Title: PRPF38B (Pre-mRNA-splicing factor 38B) in Homo sapiens (entries 1 to 203 of 610)

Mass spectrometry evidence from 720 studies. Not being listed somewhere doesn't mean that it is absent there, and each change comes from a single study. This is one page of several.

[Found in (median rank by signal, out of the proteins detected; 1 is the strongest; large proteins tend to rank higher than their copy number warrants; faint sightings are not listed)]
  SCaBER cells [rank 480 of 5400 (1 study)]
  iPSC-derived retinal pigment epithelium [rank 810 of 7600 (1 study)]
  KCNR cells [rank 980 of 8700 (1 study)]
  lymphoma cell lines [rank 1200 of 9100 (1 study)]
  Merkel cell carcinoma xenograft tumor (Homo sapiens with Mus musculus) [rank 1400 of 11000 (1 study)]
  MAST109 cells [rank 1300 of 8700 (1 study)]
  A673 cells [rank 1100 of 6300 (1 study)]
  KM12SM cells [rank 1200 of 6700 (1 study)]
  SEM cells [rank 1300 of 8100 (1 study)]
  Mast97 cells [rank 1400 of 8700 (1 study)]
  DAOY cells [rank 1200 of 5900 (2 studies, 980 to 1400)]
  colorectal tumor [rank 1400 of 8000 (2 studies, 670 to 2100)]
  KM12L4a cells [rank 1200 of 5600 (1 study)]
  KM12C cells [rank 1300 of 6800 (1 study)]
  telencephalic organoids [rank 1300 of 5900 (1 study)]
  Flp-In T-REx 293 cells [rank 1500 of 8300 (1 study)]
  KM12 cells [rank 1200 of 5500 (2 studies, 1100 to 1400)]
  T-ALL cells [rank 1500 of 7500 (1 study)]
  high-grade glioma [rank 1200 of 4600 (1 study)]
  CHME3 cells [rank 1100 of 3800 (1 study)]
  U1 cells (Homo sapiens with Human immunodeficiency virus 1) [rank 1500 of 6400 (1 study)]
  HEK293 Flp-In cells [rank 1700 of 8400 (1 study)]
  LP-1 cells [rank 1700 of 8100 (1 study)]
  iPSC-derived neuronal cells [rank 1600 of 7600 (1 study)]
  Flp-In 293 cells [rank 1700 of 7700 (1 study)]
  SCC-25 cells [rank 1100 of 3300 (1 study)]
  neurons [rank 1500 of 5800 (1 study)]
  PSN1 cells [rank 1900 of 8900 (1 study)]
  HMy2.C1R cells [rank 1800 of 7700 (1 study)]
  NCI-H1568 cells [rank 1700 of 7200 (1 study)]
  Ishikawa cells [rank 1700 of 6800 (1 study)]
  neural progenitor cells [rank 1800 of 7300 (3 studies, 1600 to 3700)]
  HEL92.1.7 cells [rank 1600 of 5800 (1 study)]
  SK-N-BE(2) cells [rank 1700 of 6600 (2 studies, 1500 to 2000)]
  U-87 MG cells [rank 1800 of 7400 (3 studies, 260 to 4800)]
  trophectoderm-like cells [rank 2000 of 8600 (1 study)]
  cervical squamous cell carcinoma cells [rank 1700 of 6300 (1 study)]
  NCI-H660 cells [rank 2100 of 9500 (1 study)]
  N/TERT-1 keratinocytes [rank 1800 of 6900 (1 study)]
  double-positive cells [rank 1700 of 5800 (1 study)]
  OVCAR-8 cells [rank 1800 of 6300 (2 studies, 1600 to 1900)]
  K029A cells [rank 1800 of 6600 (1 study)]
  iPSC-derived neural cells [rank 2000 of 8300 (1 study)]
  Calu-3 cells (Homo sapiens with Severe acute respiratory syndrome coronavirus 2) [rank 1900 of 7400 (4 studies, 1600 to 4500)]
  chronic lymphocytic leukemia cells [rank 1400 of 4000 (2 studies, 1400 to 1500)]
  medulloblastoma tumor [rank 2100 of 8300 (1 study)]
  naive T cells [rank 1700 of 5400 (1 study)]
  BT-474 cells [rank 1800 of 6100 (3 studies, 1600 to 2600)]
  T2 cells [rank 1600 of 4700 (1 study)]
  PEO1 cells [rank 1900 of 6300 (1 study)]
  CD4+CCR6+ T cells [rank 1700 of 5000 (1 study)]
  SET-2 cells [rank 1800 of 5900 (1 study)]
  UT-7 cells [rank 1800 of 5900 (1 study)]
  OV81.2 cells [rank 2100 of 7200 (1 study)]
  colon cancer cells [rank 1900 of 6100 (1 study)]
  Purkinje cells [rank 1400 of 3400 (1 study)]
  HEL cells [rank 1800 of 5500 (1 study)]
  JeKo-1 cells [rank 1800 of 5500 (1 study)]
  peripheral blood mononuclear cells [rank 1900 of 6100 (4 studies, 1200 to 4200)]
  SNU-C5 cells (Homo sapiens with Escherichia coli) [rank 2300 of 9100 (1 study)]
  OPM-2 cells [rank 2200 of 8100 (1 study)]
  IMR-90 cells [rank 2100 of 7500 (1 study)]
  DLD-1 cells [rank 2200 of 7800 (4 studies, 1600 to 3300)]
  AMO-1 cells [rank 1800 of 5300 (1 study)]
  MEG-01 cells [rank 2100 of 7400 (1 study)]
  CD4+ T cells [rank 2200 of 7700 (2 studies, 1800 to 2500)]
  SNU-423 cells [rank 2000 of 6600 (1 study)]
  Hep3B2.1-7 cells [rank 2000 of 6600 (1 study)]
  SNU-C5 cells [rank 2200 of 8000 (1 study)]
  H460 cells [rank 2100 of 6500 (1 study)]
  skull [rank 1500 of 3300 (1 study)]
  QBI-293 cells [rank 2100 of 7000 (1 study)]
  SK-N-BE(2) cells (Homo sapiens with Human alphaherpesvirus 3) [rank 1900 of 5600 (1 study)]
  MOLT-4 cells [rank 1900 of 5600 (2 studies, 1800 to 2100)]
  memory T cells [rank 1900 of 5500 (1 study)]
  iPSC-derived cardiac cells [rank 2200 of 6800 (1 study)]
  OV231 cells [rank 2200 of 7200 (1 study)]
  HEK293 cells [rank 2100 of 6700 (38 studies, middle half 1800 to 2400)]
  EBC-1 cells [rank 2200 of 7100 (1 study)]
  Hs 578T cells [rank 2000 of 5600 (2 studies, 1700 to 2200)]
  SUM159PT cells [rank 2100 of 6400 (3 studies, 1700 to 2500)]
  HEK293T cells (Homo sapiens with Severe acute respiratory syndrome coronavirus 2) [rank 1900 of 5200 (1 study)]
  HLE-B3 cells [rank 1800 of 4600 (1 study)]
  glioma stem cells [rank 2200 of 7000 (3 studies, 1800 to 3000)]
  HAP1 cells [rank 2200 of 7100 (11 studies, middle half 1800 to 2800)]
  SUP-T1 cells [rank 1500 of 3100 (1 study)]
  A2780 cells [rank 2300 of 7300 (3 studies, 2200 to 3100)]
  neural stem cells [rank 2500 of 8400 (2 studies, 1800 to 3200)]
  H1299 cells [rank 2300 of 7500 (2 studies, 1000 to 3700)]
  P12-ICHIKAWA cells [rank 1600 of 3300 (1 study)]
  HEK293T cells [rank 2100 of 5700 (36 studies, middle half 1800 to 2700)]
  intermediate monocytes [rank 1800 of 4100 (1 study)]
  colon organoids [rank 2400 of 7500 (1 study)]
  iPSC-derived microglia [rank 2300 of 6700 (2 studies, 2200 to 2300)]
  iPS cells [rank 2300 of 7100 (2 studies, 2200 to 2500)]
  LNCaP-abl cells [rank 1200 of 1900 (1 study)]
  iPSC-derived neurons [rank 2300 of 6900 (5 studies, 1600 to 4300)]
  PEER cells [rank 1600 of 3400 (1 study)]
  colorectal cancer organoids [rank 2200 of 6300 (2 studies, 1500 to 2900)]
  HT-29 cells [rank 2400 of 7500 (5 studies, 1100 to 3400)]
  SH-SY5Y cells [rank 2400 of 7500 (11 studies, middle half 2000 to 3500)]
  HSB-2 cells [rank 1600 of 3300 (1 study)]
  KG-1a cells [rank 2200 of 6000 (1 study)]
  CaOV3 cells [rank 2000 of 5000 (1 study)]
  cortical plate [rank 1500 of 2600 (1 study)]
  CCRF-CEM cells [rank 1700 of 3600 (1 study)]
  MCF10A cells [rank 2400 of 7200 (5 studies, 1500 to 3800)]
  HCC1937 cells [rank 1800 of 4100 (1 study)]
  breast [rank 2200 of 5900 (1 study)]
  articular chondrocytes [rank 2500 of 7200 (1 study)]
  OE33 cells [rank 2100 of 5500 (1 study)]
  Jurkat cells [rank 2300 of 6500 (13 studies, middle half 1900 to 2500)]
  MDA-MB-231 cells [rank 2200 of 5700 (21 studies, middle half 1800 to 3100)]
  SD-1 cells [rank 2200 of 5700 (1 study)]
  EOL-1 cells [rank 2200 of 5900 (1 study)]
  RD cells (Homo sapiens with Enterovirus A71) [rank 1500 of 2600 (1 study)]
  hESC-derived organoids [rank 2500 of 7200 (1 study)]
  TEX cells [rank 2400 of 6800 (1 study)]
  THP-1 cells [rank 2300 of 5900 (12 studies, middle half 1900 to 2600)]
  K562 cells [rank 2400 of 6500 (18 studies, middle half 1900 to 3100)]
  pancreatic cancer cells [rank 2300 of 6300 (3 studies, 2200 to 4400)]
  medulloblastoma [rank 2600 of 7700 (2 studies, 2000 to 3100)]
  NLF cells [rank 1800 of 3600 (1 study)]
  MV4-11 cells [rank 2400 of 6700 (5 studies, 1700 to 2600)]
  cerebral organoids [rank 2400 of 6800 (5 studies, 1700 to 2600)]
  OCI-Ly1 cells [rank 2600 of 7900 (1 study)]
  NBL-S cells [rank 1900 of 3900 (1 study)]
  CD8+ CAR-T cells [rank 2400 of 6400 (1 study)]
  MCF7 and T47D cells [rank 2600 of 7400 (1 study)]
  iPSC-derived astrocytes (Homo sapiens with JC polyomavirus) [rank 2600 of 7600 (1 study)]
  RD cells [rank 2600 of 7700 (2 studies, 2400 to 2900)]
  lung [rank 3000 of 9800 (2 studies, 2500 to 3400)]
  pancreatic tumor [rank 2700 of 8200 (2 studies, 2600 to 2900)]
  ovarian clear cell carcinoma cells [rank 2400 of 6100 (1 study)]
  MKL-1 cells (Homo sapiens with Merkel cell polyomavirus) [rank 1900 of 3900 (1 study)]
  MCF-7 cells [rank 2500 of 6700 (18 studies, middle half 2100 to 3100)]
  SK-MEL-28 cells [rank 3100 of 11000 (1 study)]
  SK-N-BE(2)-C cells [rank 2100 of 4700 (1 study)]
  OVCAR-3 cells [rank 2800 of 8700 (2 studies, 2100 to 3500)]
  HT-1080 cells [rank 2400 of 6200 (4 studies, 2000 to 2500)]
  LS180 cells [rank 3200 of 11000 (1 study)]
  ME-1 cells [rank 2300 of 5800 (1 study)]
  RS4;11 cells [rank 2300 of 5800 (1 study)]
  induced pluripotent stem cells [rank 2700 of 7700 (13 studies, middle half 2000 to 3600)]
  HaCaT cells (Homo sapiens with Human alphaherpesvirus 1) [rank 2300 of 5800 (1 study)]
  iPSC-derived endothelial cells [rank 2500 of 6700 (1 study)]
  diffuse intrinsic pontine glioma cells [rank 1900 of 3800 (1 study)]
  gastric cancer cell lines [rank 2700 of 7500 (1 study)]
  BE(2)-C cells [rank 2300 of 5400 (2 studies, 1700 to 2900)]
  peripheral blood leukemia cells [rank 2300 of 5600 (3 studies, 2100 to 2400)]
  ventricular zone [rank 1600 of 2600 (1 study)]
  THP-1 cells (Homo sapiens with Semliki Forest virus) [rank 2200 of 4900 (1 study)]
  LOUCY cells [rank 1900 of 3600 (1 study)]
  RKO cells [rank 2400 of 5900 (7 studies, 1500 to 4100)]
  BT-549 cells [rank 2600 of 7000 (3 studies, 1600 to 3200)]
  blood neutrophils [rank 2100 of 4400 (4 studies, 1300 to 3100)]
  U937 cells [rank 2400 of 5800 (5 studies, 1600 to 2600)]
  A549 cells (Homo sapiens with Influenza A virus) [rank 2900 of 8800 (2 studies, 2800 to 3000)]
  NB1 cells [rank 2900 of 8300 (2 studies, 2700 to 3000)]
  RH36 cells [rank 2000 of 4300 (1 study)]
  HPB-ALL cells [rank 1800 of 3200 (1 study)]
  Ramos cells [rank 2500 of 6600 (3 studies, 1500 to 3100)]
  HPAF-II cells [rank 2200 of 4900 (1 study)]
  ARPE-19 cells [rank 2900 of 8300 (1 study)]
  CD4+ CAR-T cells [rank 2200 of 5100 (1 study)]
  143B cells [rank 2100 of 4500 (1 study)]
  BT-20 cells [rank 2500 of 6000 (2 studies, 2000 to 3000)]
  DU145 cells [rank 2500 of 6200 (2 studies, 1500 to 3500)]
  SIG-M5 cells [rank 2400 of 5800 (1 study)]
  acute myeloid leukemia cells [rank 2100 of 4300 (1 study)]
  patient-derived glioblastoma cells [rank 2000 of 4100 (1 study)]
  ALL-SIL cells [rank 1800 of 3300 (1 study)]
  pancreas [rank 2500 of 6200 (1 study)]
  prostate cancer cells [rank 2900 of 8400 (2 studies, 2300 to 3500)]
  epidermis [rank 1600 of 2600 (1 study)]
  SKM-1 cells [rank 2500 of 6000 (1 study)]
  NB4 cells [rank 2200 of 4900 (2 studies)]
  D283 Med cells [rank 3100 of 9600 (1 study)]
  U2OS cells [rank 2600 of 6500 (14 studies, middle half 2300 to 3400)]
  GP2d cells [rank 2500 of 6200 (1 study)]
  T24 cells [rank 2800 of 7700 (2 studies, 2300 to 3300)]
  EA.hy926 cells [rank 2900 of 7900 (2 studies, 2500 to 3200)]
  PC-3 cells [rank 2800 of 7200 (6 studies, 360 to 4800)]
  aortic endothelial cells [rank 3000 of 8600 (1 study)]
  breast tumor [rank 2200 of 4600 (3 studies, 2200 to 3600)]
  MOLT-16 cells [rank 1900 of 3400 (1 study)]
  1BR3-hTERT cells [rank 2800 of 7400 (1 study)]
  mobilized peripheral blood CD34+ cells [rank 3000 of 8300 (1 study)]
  fibroblasts (Homo sapiens with human cytomegalovirus) [rank 2700 of 6600 (1 study)]
  HUVEC [rank 2900 of 7500 (4 studies, 2700 to 3000)]
  NALM-6 cells [rank 3000 of 8100 (1 study)]
  peripheral blood AML blasts [rank 2500 of 5500 (1 study)]
  PL-21 cells [rank 2500 of 5700 (1 study)]
  iPSC-derived cardioids [rank 2300 of 4600 (1 study)]
  AML blasts [rank 2400 of 5000 (1 study)]
  iPSC-derived cardiomyocyte differentiation culture [rank 2200 of 4400 (1 study)]
  A375 cells [rank 2600 of 6000 (9 studies, middle half 2500 to 3200)]
  NCI-H838 cells [rank 1900 of 3100 (1 study)]
  THP-1 macrophages [rank 2500 of 5500 (7 studies, 1900 to 3200)]
  OCI-AML2 cells [rank 2700 of 6100 (1 study)]
  HMC3 cells [rank 3100 of 8100 (2 studies, 2300 to 3800)]
  A-498 cells [rank 2900 of 7400 (1 study)]
  SW480 cells [rank 2800 of 6900 (7 studies, 1100 to 4200)]